## Neurospora crassa nuo-10.5 (NADH-ubiquinone oxidoreductase 10.5 kDa subunit) [Q07842]

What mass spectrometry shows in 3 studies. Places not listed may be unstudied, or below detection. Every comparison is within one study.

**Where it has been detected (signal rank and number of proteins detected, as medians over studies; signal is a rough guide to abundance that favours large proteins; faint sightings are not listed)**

- cultured cells — no. 1300 of 3200 (2 studies)
- conidia — no. 1900 of 3600 (1 study)
- mycelium — no. 2100 of 3600 (1 study)